== Saccharomyces cerevisiae Ribonucleases P/MRP protein subunit POP7 (POP7) ==

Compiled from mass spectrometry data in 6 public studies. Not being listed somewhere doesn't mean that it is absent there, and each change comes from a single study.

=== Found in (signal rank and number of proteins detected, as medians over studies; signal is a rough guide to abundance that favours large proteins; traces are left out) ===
• cultured cells | no. 2200 of 3200 (3 studies, 1900 to 2800)

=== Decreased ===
• wild-type Saccharomyces cerevisiae cells grown in SCD medium; tunicamycin (4 h) vs untreated: 1.8x (n=4)
• Saccharomyces cerevisiae chemostat cultures at dilution rate 0.2 per hour; nitrogen limitation (C/N 30) vs carbon limitation: 1.3x (n=2)
• Saccharomyces cerevisiae chemostat cultures at dilution rate 0.2 per hour; nitrogen limitation (C/N 50) vs carbon limitation: 1.4x (n=2)

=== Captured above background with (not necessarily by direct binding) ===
• anti-FLAG pull-downs from Saccharomyces cerevisiae cells; FLAG-tagged Jlp2 pull-down vs HA-tagged Jlp2 control: 25x (n=4)